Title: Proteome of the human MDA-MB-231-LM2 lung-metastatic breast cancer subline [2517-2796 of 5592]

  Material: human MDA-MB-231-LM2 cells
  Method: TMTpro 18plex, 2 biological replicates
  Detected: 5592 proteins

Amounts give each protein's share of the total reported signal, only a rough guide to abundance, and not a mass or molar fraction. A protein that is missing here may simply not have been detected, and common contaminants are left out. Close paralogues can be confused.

  UBASH3B [Q8TF42]; 0.011%
  TRIR [Q9BQ61]; 0.011%
  TTPAL [Q9BTX7]; 0.011%
  DCTPP1 [Q9H773]; 0.011%
  ELOB [Q15370]; 0.011%
  KPNA6 [O60684]; 0.011%
  POLR2G [P62487]; 0.011%
  PLEKHA5 [Q9HAU0]; 0.011%
  ZNF326 [Q5BKZ1]; 0.011%
  CMSS1 [Q9BQ75]; 0.011%
  SAMD4B [Q5PRF9]; 0.011%
  SUGT1 [Q9Y2Z0]; 0.011%
  GPX1 [P07203]; 0.011%
  CEP97 [Q8IW35]; 0.011%
  CPNE8 [Q86YQ8]; 0.011%
  TP53RK [Q96S44]; 0.011%
  SPAG5 [Q96R06]; 0.011%
  POM121C [A8CG34]; 0.011%
  CSNK2B [P67870]; 0.011%
  INTS9 [Q9NV88]; 0.011%
  TM9SF2 [Q99805]; 0.011%
  MAP2K4 [P45985]; 0.011%
  RAC2 [P15153]; 0.011%
  RPL37A [P61513]; 0.011%
  GLB1 [P16278]; 0.011%
  H2AC21 [Q8IUE6]; 0.011%
  PRC1 [O43663]; 0.011%
  MRPL3 [P09001]; 0.011%
  LZIC [Q8WZA0]; 0.011%
  UBA5 [Q9GZZ9]; 0.011%
  XPO6 [Q96QU8]; 0.011%
  TACC3 [Q9Y6A5]; 0.011%
  ATP5MG [O75964]; 0.011%
  PRPSAP1 [Q14558]; 0.011%
  TTI1 [O43156]; 0.011%
  MTCL2 [O94964]; 0.011%
  AKAP17A [Q02040]; 0.011%
  PHKB [Q93100]; 0.011%
  GPAT3 [Q53EU6]; 0.011%
  PIP5K1A [Q99755]; 0.011%
  PPAT [Q06203]; 0.011%
  GET4 [Q7L5D6]; 0.011%
  BCS1L [Q9Y276]; 0.011%
  TIMELESS [Q9UNS1]; 0.011%
  SLC27A4 [Q6P1M0]; 0.011%
  ARMC1 [Q9NVT9]; 0.011%
  MRPS7 [Q9Y2R9]; 0.011%
  TRAPPC8 [Q9Y2L5]; 0.011%
  CPVL [Q9H3G5]; 0.011%
  CHID1 [Q9BWS9]; 0.011%
  APOOL [Q6UXV4]; 0.011%
  CCDC86 [Q9H6F5]; 0.011%
  MRPL46 [Q9H2W6]; 0.011%
  TWF1 [Q12792]; 0.011%
  PRIM2 [P49643]; 0.01%
  CDC40 [O60508]; 0.01%
  MRPS5 [P82675]; 0.01%
  POLR1F [Q3B726]; 0.01%
  DENR [O43583]; 0.01%
  THBS1 [P07996]; 0.01%
  TUBG1 [P23258]; 0.01%
  AUP1 [Q9Y679]; 0.01%
  CBX5 [P45973]; 0.01%
  BRD3 [Q15059]; 0.01%
  SRP19 [P09132]; 0.01%
  SEH1L [Q96EE3]; 0.01%
  ACOX3 [O15254]; 0.01%
  BRK1 [Q8WUW1]; 0.01%
  RBMXL1 [Q96E39]; 0.01%
  FMNL1 [O95466]; 0.01%
  RAD23A [P54725]; 0.01%
  PLPBP [O94903]; 0.01%
  FOCAD [Q5VW36]; 0.01%
  CFDP1 [Q9UEE9]; 0.01%
  RNGTT [O60942]; 0.01%
  HEXIM1 [O94992]; 0.01%
  SLAIN2 [Q9P270]; 0.01%
  VAPB [O95292]; 0.01%
  TYW1 [Q9NV66]; 0.01%
  EIF4H [Q15056]; 0.01%
  BICD2 [Q8TD16]; 0.01%
  H3C1 [P68431]; 0.01%
  NF1 [P21359]; 0.01%
  CEMIP2 [Q9UHN6]; 0.01%
  ACSF3 [Q4G176]; 0.01%
  VRK2 [Q86Y07]; 0.01%
  CGGBP1 [Q9UFW8]; 0.01%
  MVB12A [Q96EY5]; 0.01%
  SDF4 [Q9BRK5]; 0.01%
  COMMD3 [Q9UBI1]; 0.01%
  CD2BP2 [O95400]; 0.01%
  RAPH1 [Q70E73]; 0.01%
  PSMF1 [Q92530]; 0.01%
  ACTL6A [O96019]; 0.01%
  SAMD9 [Q5K651]; 0.01%
  ERCC6L [Q2NKX8]; 0.01%
  EIF2D [P41214]; 0.01%
  EXOSC7 [Q15024]; 0.01%
  USP48 [Q86UV5]; 0.01%
  SMAP [O00193]; 0.01%
  PRPS2 [P11908]; 0.01%
  GTF2E2 [P29084]; 0.01%
  LONP2 [Q86WA8]; 0.01%
  TIAL1 [Q01085]; 0.01%
  OARD1 [Q9Y530]; 0.01%
  GNPNAT1 [Q96EK6]; 0.01%
  LRR1 [Q96L50]; 0.01%
  HAUS4 [Q9H6D7]; 0.01%
  SETDB1 [Q15047]; 0.01%
  SGTA [O43765]; 0.01%
  CSGALNACT2 [Q8N6G5]; 0.01%
  CWC27 [Q6UX04]; 0.01%
  BRD1 [O95696]; 0.01%
  TRIM21 [P19474]; 0.01%
  ZNFX1 [Q9P2E3]; 0.01%
  PEX1 [O43933]; 0.01%
  ATP6V0A1 [Q93050]; 0.01%
  RBBP4 [Q09028]; 0.01%
  ITSN2 [Q9NZM3]; 0.01%
  ABCB10 [Q9NRK6]; 0.01%
  ZNHIT6 [Q9NWK9]; 0.01%
  SNX27 [Q96L92]; 0.01%
  NSA2 [O95478]; 0.01%
  MCRIP1 [C9JLW8]; 0.01%
  BAG5 [Q9UL15]; 0.01%
  RARS2 [Q5T160]; 0.01%
  NIP7 [Q9Y221]; 0.01%
  RINT1 [Q6NUQ1]; 0.01%
  TMED2 [Q15363]; 0.01%
  OSGEP [Q9NPF4]; 0.01%
  HID1 [Q8IV36]; 0.01%
  GMPPA [Q96IJ6]; 0.01%
  TMEM214 [Q6NUQ4]; 0.01%
  DOCK11 [Q5JSL3]; 0.01%
  TXNDC9 [O14530]; 0.01%
  AP3S1 [Q92572]; 0.01%
  CNPY2 [Q9Y2B0]; 0.01%
  UBP1 [Q9NZI7]; 0.01%
  RHOT2 [Q8IXI1]; 0.01%
  N4BP1 [O75113]; 0.01%
  RELCH [Q9P260]; 0.01%
  PHLDA1 [Q8WV24]; 0.01%
  CHMP3 [Q9Y3E7]; 0.01%
  VPS4B [O75351]; 0.01%
  DDT [P30046]; 0.01%
  HOOK3 [Q86VS8]; 0.01%
  NUP43 [Q8NFH3]; 0.01%
  BNIP1 [Q12981]; 0.01%
  ATF7IP [Q6VMQ6]; 0.01%
  TEAD1 [P28347]; 0.01%
  PSMD8 [P48556]; 0.01%
  DDI2 [Q5TDH0]; 0.01%
  PXDN [Q92626]; 0.01%
  NDUFS3 [O75489]; 0.01%
  SH3GLB2 [Q9NR46]; 0.01%
  DOCK9 [Q9BZ29]; 0.01%
  DPM1 [O60762]; 0.01%
  TYMP [P19971]; 0.01%
  SSBP1 [Q04837]; 0.01%
  TRIP10 [Q15642]; 0.01%
  BDH1 [Q02338]; 0.01%
  FDXR [P22570]; 0.01%
  MTERF4 [Q7Z6M4]; 0.01%
  DHRS4 [Q9BTZ2]; 0.01%
  TPRG1L [Q5T0D9]; 0.01%
  ABHD10 [Q9NUJ1]; 0.01%
  NAA10 [P41227]; 0.01%
  EVPL [Q92817]; 0.01%
  POLR1C [O15160]; 0.01%
  PHF5A [Q7RTV0]; 0.01%
  INTS14 [Q96SY0]; 0.01%
  UBE2C [O00762]; 0.01%
  KDM5C [P41229]; 0.01%
  SNX8 [Q9Y5X2]; 0.01%
  SMARCA4 [P51532]; 0.01%
  RPS27A [P62979]; 0.01%
  USP28 [Q96RU2]; 0.01%
  NSUN5 [Q96P11]; 0.01%
  PAIP1 [Q9H074]; 0.0099%
  HPF1 [Q9NWY4]; 0.0099%
  SMNDC1 [O75940]; 0.0099%
  MRPL12 [P52815]; 0.0099%
  REXO4 [Q9GZR2]; 0.0099%
  TRAPPC4 [Q9Y296]; 0.0099%
  AUH [Q13825]; 0.0099%
  RMDN3 [Q96TC7]; 0.0099%
  MTCH1 [Q9NZJ7]; 0.0099%
  DNAJC15 [Q9Y5T4]; 0.0099%
  FAM120B [Q96EK7]; 0.0099%
  VPS8 [Q8N3P4]; 0.0099%
  PMPCB [O75439]; 0.0099%
  ISOC1 [Q96CN7]; 0.0099%
  SETD3 [Q86TU7]; 0.0099%
  FAM111A [Q96PZ2]; 0.0099%
  EXOC6B [Q9Y2D4]; 0.0098%
  RPF2 [Q9H7B2]; 0.0098%
  ZCCHC3 [Q9NUD5]; 0.0098%
  GBA1 [P04062]; 0.0098%
  G3BP2 [Q9UN86]; 0.0098%
  NAGK [Q9UJ70]; 0.0098%
  DNAJC19 [Q96DA6]; 0.0098%
  P3H1 [Q32P28]; 0.0098%
  DHX38 [Q92620]; 0.0098%
  PPP6R2 [O75170]; 0.0098%
  LSM4 [Q9Y4Z0]; 0.0098%
  NELFE [P18615]; 0.0098%
  KIAA1217 [Q5T5P2]; 0.0098%
  MED28 [Q9H204]; 0.0098%
  DHRS7 [Q9Y394]; 0.0098%
  PDCL3 [Q9H2J4]; 0.0098%
  OXA1L [Q15070]; 0.0098%
  TRIM33 [Q9UPN9]; 0.0098%
  RRP8 [O43159]; 0.0098%
  IRGQ [Q8WZA9]; 0.0098%
  DIABLO [Q9NR28]; 0.0097%
  PAF1 [Q8N7H5]; 0.0097%
  SH3PXD2B [A1X283]; 0.0097%
  HMGN2 [P05204]; 0.0097%
  PABPN1 [Q86U42]; 0.0097%
  RAB32 [Q13637]; 0.0097%
  SLC12A4 [Q9UP95]; 0.0097%
  ARHGAP1 [Q07960]; 0.0097%
  ITPK1 [Q13572]; 0.0097%
  ERCC2 [P18074]; 0.0097%
  AHCYL1 [O43865]; 0.0097%
  CHD8 [Q9HCK8]; 0.0097%
  REEP5 [Q00765]; 0.0097%
  NADK2 [Q4G0N4]; 0.0097%
  TXLNG [Q9NUQ3]; 0.0097%
  MAPKAPK2 [P49137]; 0.0097%
  THYN1 [Q9P016]; 0.0097%
  SEC11A [P67812]; 0.0097%
  PHKA1 [P46020]; 0.0097%
  ARHGAP12 [Q8IWW6]; 0.0097%
  CDK5RAP2 [Q96SN8]; 0.0096%
  CASP3 [P42574]; 0.0096%
  HELZ [P42694]; 0.0096%
  MAU2 [Q9Y6X3]; 0.0096%
  RAB35 [Q15286]; 0.0096%
  PPP1CC [P36873]; 0.0096%
  RPS6KA1 [Q15418]; 0.0096%
  SYAP1 [Q96A49]; 0.0096%
  ATXN2 [Q99700]; 0.0096%
  SPTLC2 [O15270]; 0.0096%
  MAPK13 [O15264]; 0.0096%
  SLC25A10 [Q9UBX3]; 0.0096%
  CYP20A1 [Q6UW02]; 0.0096%
  OSBPL9 [Q96SU4]; 0.0096%
  TM9SF4 [Q92544]; 0.0096%
  CDC42BPA [Q5VT25]; 0.0096%
  LTV1 [Q96GA3]; 0.0096%
  CAPZA2 [P47755]; 0.0096%
  SRFBP1 [Q8NEF9]; 0.0095%
  MRPL45 [Q9BRJ2]; 0.0095%
  YES1 [P07947]; 0.0095%
  PTMA [P06454]; 0.0095%
  STARD10 [Q9Y365]; 0.0095%
  SSR1 [P43307]; 0.0095%
  RUFY1 [Q96T51]; 0.0095%
  RASAL2 [Q9UJF2]; 0.0095%
  DNAJC3 [Q13217]; 0.0095%
  LPP [Q93052]; 0.0095%
  C19orf53 [Q9UNZ5]; 0.0095%
  HIP1 [O00291]; 0.0095%
  LSG1 [Q9H089]; 0.0095%
  ATP6AP2 [O75787]; 0.0095%
  ARL1 [P40616]; 0.0095%
  VPS33A [Q96AX1]; 0.0095%
  DAPK3 [O43293]; 0.0095%
  PREPL [Q4J6C6]; 0.0095%
  PYCR1 [P32322]; 0.0095%
  CAMSAP2 [Q08AD1]; 0.0095%
  TAF10 [Q12962]; 0.0095%
  AFAP1 [Q8N556]; 0.0095%
  BLVRB [P30043]; 0.0095%
  PRKCI [P41743]; 0.0095%
  BUB3 [O43684]; 0.0095%
  STUB1 [Q9UNE7]; 0.0095%
  RICTOR [Q6R327]; 0.0094%
  ECI1 [P42126]; 0.0094%